**PDLIM3, PDZ and LIM domain protein 3, Sus scrofa**

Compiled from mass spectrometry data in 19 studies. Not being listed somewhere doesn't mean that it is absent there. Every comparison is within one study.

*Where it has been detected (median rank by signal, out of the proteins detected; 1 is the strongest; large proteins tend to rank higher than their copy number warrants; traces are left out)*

  skeletal muscle | rank 42 of 780 (1 study)
  longissimus dorsi muscle | rank 160 of 5100 (1 study)
  skeletal muscle | rank 97 of 1800 (4 studies, 79 to 150)
  triceps brachii muscle | rank 85 of 950 (1 study)
  biceps femoris muscle | rank 110 of 910 (1 study)
  skeletal muscle (upper arm) | rank 160 of 1600 (1 study)
  skeletal muscle (thigh) | rank 180 of 1700 (1 study)
  fermented sausage (Sus scrofa with Lactococcus lactis) | rank 200 of 1900 (1 study)
  artery | rank 220 of 2100 (1 study)
  vocal fold | rank 380 of 1600 (1 study)
  right atrium | rank 920 of 5200 (1 study)
  left atrium | rank 1100 of 5200 (1 study)
  right ventricle | rank 1200 of 5000 (1 study)
  heart | rank 870 of 2400 (1 study)
  left ventricle | rank 1300 of 5000 (1 study)
  jejunum (Sus scrofa domesticus with Porcine epidemic diarrhea virus) | rank 660 of 1300 (1 study)
  lung | rank 1300 of 4600 (1 study)
  jejunum | rank 760 of 1300 (1 study)
  lung lower lobe | rank 1200 of 3200 (1 study)
  lung upper lobe | rank 1200 of 2900 (1 study)
  lung | rank 2200 of 6100 (1 study)
  cerebral cortex | rank 2000 of 4600 (1 study)
  heart left ventricle | rank 2400 of 3500 (1 study)
  caudate nucleus | rank 2900 of 5100 (1 study)

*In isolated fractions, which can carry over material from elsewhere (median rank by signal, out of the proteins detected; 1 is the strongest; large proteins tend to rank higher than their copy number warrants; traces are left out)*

  meat exudate, peptides below 10 kDa | rank 20 of 99 (1 study)
  stomach, decellularized extracellular matrix | rank 140 of 660 (1 study)
  artery, decellularized extracellular matrix | rank 280 of 2400 (1 study)
  small intestine, decellularized extracellular matrix | rank 200 of 730 (1 study)

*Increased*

  6 months vs 0 months old, large-body Lijiang pigs, in longissimus dorsi muscle of large-body Lijiang pigs: 2.9× (n=3)
  6 months vs 0 months old, small-body Lijiang pigs, in longissimus dorsi muscle of small-body Lijiang pigs: 3.6× (n=3)

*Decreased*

  storage at -2 C for 25 days vs fresh, in exudate from pork longissimus lumborum muscle, peptides below 10 kDa: 18× (n=3)
  storage at 4 C for 15 days vs fresh, in exudate from pork longissimus lumborum muscle, peptides below 10 kDa: 17× (n=3)